CIZ1 (CDKN1A interacting zinc finger protein 1), Gallus gallus

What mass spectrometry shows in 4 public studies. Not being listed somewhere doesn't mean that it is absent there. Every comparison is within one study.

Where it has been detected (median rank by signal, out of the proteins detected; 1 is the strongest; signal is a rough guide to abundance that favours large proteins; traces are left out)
- DT40 cells  rank 2800 of 6100 (1 study)
- midbrain  rank 2800 of 5800 (1 study)
- bursa of Fabricius (Gallus gallus with Reticuloendotheliosis virus)  rank 2900 of 5600 (1 study)

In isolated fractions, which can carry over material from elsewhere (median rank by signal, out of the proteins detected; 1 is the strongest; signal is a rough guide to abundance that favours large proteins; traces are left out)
- DT40 cells, chromatin  rank 740 of 4200 (1 study)